== B4DY32 Asparagine synthetase [glutamine-hydrolyzing] in Homo sapiens ==

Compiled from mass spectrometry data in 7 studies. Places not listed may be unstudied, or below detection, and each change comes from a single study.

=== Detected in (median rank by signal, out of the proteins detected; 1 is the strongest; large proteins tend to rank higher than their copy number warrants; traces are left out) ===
* TIG-3 cells [no. 520 of 6700 (1 study)]
* colon organoids [no. 1400 of 3300 (1 study)]
* coronary artery smooth muscle cells [no. 2100 of 3800 (1 study)]
* AML cells [no. 3200 of 5700 (1 study)]
* HMC3 cells [no. 5000 of 8200 (1 study)]

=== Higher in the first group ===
* surgically resected breast tissue from patients with triple-negative breast cancer; triple-negative breast tumor vs matched adjacent non-tumor tissue: 2.8× (n=9)

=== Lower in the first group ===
* human induced pluripotent stem cells undergoing hepatogenic differentiation; day 12 of hepatogenic differentiation vs day 0 undifferentiated: 3.2× (n=4)
* human induced pluripotent stem cells undergoing hepatogenic differentiation; day 12 of HC3X differentiation vs day 0 undifferentiated: 6.5× (n=4)
* human induced pluripotent stem cells undergoing hepatogenic differentiation; day 20 of HC3X differentiation vs day 0 undifferentiated: 6.5× (n=4)